SLC1A4 (Solute carrier family 1 member 4), Canis lupus [F1Q0H9]

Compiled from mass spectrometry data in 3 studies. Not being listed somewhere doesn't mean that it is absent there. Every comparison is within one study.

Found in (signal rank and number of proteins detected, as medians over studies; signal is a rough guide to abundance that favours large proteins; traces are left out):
• endothelial colony-forming cells — no. 4300 of 7200 (1 study)

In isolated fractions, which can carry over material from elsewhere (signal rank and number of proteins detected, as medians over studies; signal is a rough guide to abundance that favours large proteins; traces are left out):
• dog uterine stromal cells, extracellular vesicles — no. 600 of 2200 (1 study)

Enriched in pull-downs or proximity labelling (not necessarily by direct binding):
• claudin 1 pull-down vs GFP alone — anti-GFP pull-downs from MDCK-C7 cells expressing tagged human claudins or GFP — quantified only in Claudin 1 (n=4)
• claudin 10b pull-down vs GFP alone — anti-GFP pull-downs from MDCK-C7 cells expressing tagged human claudins or GFP — quantified only in Claudin 10b (n=4)
• claudin 18.1 pull-down vs GFP alone — anti-GFP pull-downs from MDCK-C7 cells expressing tagged human claudins or GFP — 2.1× (n=4)